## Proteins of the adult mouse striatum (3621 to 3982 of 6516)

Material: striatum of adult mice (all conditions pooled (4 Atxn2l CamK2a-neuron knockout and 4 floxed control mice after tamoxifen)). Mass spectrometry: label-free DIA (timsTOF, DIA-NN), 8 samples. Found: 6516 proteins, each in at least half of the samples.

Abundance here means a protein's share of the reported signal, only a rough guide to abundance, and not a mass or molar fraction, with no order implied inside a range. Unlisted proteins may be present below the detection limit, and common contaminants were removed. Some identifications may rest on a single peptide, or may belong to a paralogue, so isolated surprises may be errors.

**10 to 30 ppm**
AAMDC; ABCG2; ABHD17B; ACBD6; ACTBL2; ADAR; ADGRB2; AGO1; AGO3; AGPS; AGRP; AJM1; ALDH3A2; ALDH3B1; ALDH9A1; ALKBH5; AMFR; ANAPC7; ANKRD34A; ANKS1A; ANXA1; AP3B1; APBB2; ARFIP1; ARHGAP17.
ARHGEF17; ARHGEF6; ARL2; ATRNL1; ATXN3; BAG4; BCL2L1; BCL7A; BCS1L; BICD1; C11orf96; C1QTNF4; C3; CBLB; CBX1; CCDC90B; CDC23; CDH10; CDK5R2; CDR2L; CELF5; CEP135; CLCN6; CLIC5; CLSTN3.
CMBL; CMC2; CNNM1; CNPY3; COMMD4; CORO2A; CP; CPD; CPNE8; CPOX; CPSF3; CRYL1; CSMD3; CSPG4; CYTH3; CZIB; DCAF11; DCP1A; DDX21; DDX25; DDX39A; DENND1A; DES; DIPK1B; DIS3L2.
DMAC2; DTD2; DZIP3; ECHDC1; EDF1; EEF1AKMT2; EFNB1; EFNB3; EGFR; EGLN1; EIF5A; ELAPOR2; ELP2; EPB41L4B; EPN3; EPS8; ERBIN; ERF; EXOC6; Protein FAM107B isoform X1 (Fam107b) from Dipodomys ordii; Family with sequence similarity 210 member A (FAM210A) from Pelodiscus sinensis; FBLL1; FBXL15; FLNC; FLYWCH1.
FMNL1; FRY; FUBP3; FXN; GAB1; GABRA4; GALK1; GALNT17; GAS2; GDPD1; GET4; GID4; GIT2; GLDC; GNG8; GOLGA2; GOLGB1; GPT2; GRAMD4; GRIN2A; HAP1; HCLS1; HDAC5; HDHD3; HMBS.
HMG20A; HSD17B11; HTATSF1; IFT74; IFT81; IGF1R; IGSF11; IL1RAPL1; INTS3; IPO11; IRF2BPL; JAKMIP1; KCNC3; KCNH7; KCTD2; KDSR; KIF13B; KIF3C; KLC4; KLHDC2; KLHL22; KYAT3; L2HGDH; LAMA4; LARP7.
LEMD3; LEO1; LRBA; LRCH1; LRFN1; LRRC49; LRRC8D; LRSAM1; LSM14A; LYN; LZIC; MAF1; MAP2K5; MAP3K5; MAP6D1; MAP7; MAPK8IP2; MAPK9; MAST1; MAZ; MBLAC2; MCEE; MCTP1; MCUR1; MFAP1.
MFSD6; MICOS13; MLLT11; MRPL13; MRPL14; MRPL3; MRPL40; MRPL41; MRPS16; MRPS22; MSRA; MTARC2; MTREX; MYCBP; MYG1; MYL6B; MZT1; N4BP1; NAA25; NAPEPLD; NCOA7; NGB; NKAP; NLGN1; NOLC1.
NOP16; NOSIP; NPEPL1; NPY; NQO1; NTMT1; NUDCD1; NUDCD3; NUDT12; NUDT15; NUP210; NUP35; NUP85; NWD2; NYAP2; OSBPL11; OSTC; PALLD; PANK1; PANK2; PANX2; PCM1; PCNP; PDCL3; PEX11B.
PHACTR2; PHKA2; PHLDA3; PIGB; PIGS; PIK3CA; PIK3R2; PKIG; PKN1; PLA2G6; PLD2; PLEKHA6; PLEKHG1; PLPP3; PLRG1; PNOC; POLR2G; PPFIBP2; PPIL4; PPM1B; PPP1R16B; PPP4C; PRKAA2; PRKACA; PRPF38B.
PRUNE1; PSPH; PTAR1; PTCD3; PTP4A1; PTPN3; PTRH1; QRICH1; RAB9A; RAB9B; RABL2B; RAF1; RALYL; RANBP2; RAPGEF1; RBM12; RBM26; RBSN; RBX1; RFTN1; RGMA; RGS14; RHOC; RHOT2; RNF141.
RNF7; RNMT; RP2; RPS6KC1; RTKN; S100A4; SAP30L; SARM1; SCAPER; SCARB2; SCN3A; SDR39U1; SEC14L1; SEPHS1; SEPSECS; SERINC1; SF3B4; SHF; SIPA1L3; SKIC2; SLU7; SMIM20; SNTB2; SNUPN; SNX15.
SNX19; SPRYD3; SQOR; STAG1; STARD7; STAT1; STAT5B; STAU2; STK11; STOM; STON2; SUMF2; SUPT6H; TAB1; TARS3; TAX1BP1; TBC1D10A; TBC1D4; TBC1D5; TBC1D9B; TBK1; TBL1X; THOC3; TIMM8B; Transmembrane protein 163 (Tmem163) from Mesembrinibis cayennensis.
Transmembrane protein 177 (TMEM177) from Nothobranchius rachovii; TNIP1; TOM1L1; TP53I11; TRAPPC1; TRAPPC14; TRAPPC4; TSGA10; TTC9C; TTPAL; TTYH3; TUBGCP4; TXLNA; TXNL4A; UBA5; UBE2G1; UBE2H; UBR7; UBXN2B; UCKL1; UMPS; U119B protein (Unc119b) from Oxylabes madagascariensis; UNC5C; USP31; USP8.
VAMP3; VKORC1; VLDLR; VPS18; WDR45B; WRNIP1; WTAP; YAP1; ZBTB7A; ZC3H14; ZC3H7B; ZHX1.